Cox8b – Cytochrome c oxidase subunit 8B, mitochondrial, Mus musculus

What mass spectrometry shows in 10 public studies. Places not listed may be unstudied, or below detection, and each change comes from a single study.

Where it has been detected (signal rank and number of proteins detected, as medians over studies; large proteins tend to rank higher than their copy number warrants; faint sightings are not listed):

• quadriceps muscle | rank 34 of 3100 (1 study)
• rectus femoris muscle | rank 1400 of 2700 (1 study)
• heart infarct border zone | rank 1500 of 2900 (1 study)
• heart | rank 2400 of 3900 (5 studies, 180 to 3200)

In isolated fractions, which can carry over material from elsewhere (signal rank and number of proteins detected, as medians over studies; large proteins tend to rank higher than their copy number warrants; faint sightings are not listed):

• skeletal muscle, mitochondria | rank 160 of 1000 (1 study)
• heart, membranes | rank 600 of 2700 (1 study)

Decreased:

• Polrmt knockout vs control — Percoll-purified mitochondria from hearts of mice — 5.5-fold (n=9)
• Mterf4 knockout vs control — Percoll-purified mitochondria from hearts of mice — 5-fold (n=4)
• Twnk knockout vs control — Percoll-purified mitochondria from hearts of mice — 2.8-fold (n=3)
• Lrpprc knockout vs control at 7 weeks of age — Percoll-purified mitochondria from hearts of mice — 4.8-fold (n=4)